**lipA Lipoyl synthase, Bacillus subtilis**

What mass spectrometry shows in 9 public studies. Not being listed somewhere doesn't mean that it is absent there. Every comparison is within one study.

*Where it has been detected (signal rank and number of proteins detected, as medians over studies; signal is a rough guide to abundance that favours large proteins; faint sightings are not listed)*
- cultured cells | rank 270 of 1700 (7 studies, 190 to 360)
- pellicle biofilm | rank 470 of 2500 (1 study)

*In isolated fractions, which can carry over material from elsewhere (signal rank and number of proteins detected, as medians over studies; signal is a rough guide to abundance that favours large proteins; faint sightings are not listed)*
- cultured cells, soluble fraction | rank 430 of 1700 (1 study)

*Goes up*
- 3% ethanol (60 min) vs untreated [Bacillus subtilis PY79 wild-type cells]: 1.7-fold (n=3)
- 3% ethanol (60 min) vs untreated, in stressosome deletion strain [Bacillus subtilis PY79 cells with clean deletion of rsbRA-rsbS and all other stressosome components]: 1.5-fold (n=3)

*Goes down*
- 1 mM diamide for 1 h vs untreated control [cytosolic proteins of Bacillus subtilis 168 trp+ grown in Belitsky minimal medium]: 3.6-fold (n=3)
- transition phase vs late exponential phase, wild type [Bacillus subtilis 168 cells grown in LB]: 3.8-fold (n=4)
- transition phase vs late exponential phase, ymcA deletion [Bacillus subtilis 168 cells grown in LB]: 2.1-fold (n=4)
- transition phase vs late exponential phase, (p)ppGpp0 mutant [Bacillus subtilis 168 cells grown in LB]: 1.6-fold (n=4)
- ymcA deletion vs wild type, late exponential phase [Bacillus subtilis 168 cells grown in LB]: 1.8-fold (n=4)
- 20 h vs 8 h of biofilm growth [pellicle biofilm of Bacillus subtilis NCIB 3610]: 3.7-fold (n=3)
- 32 h vs 8 h of biofilm growth [pellicle biofilm of Bacillus subtilis NCIB 3610]: 3.4-fold (n=3)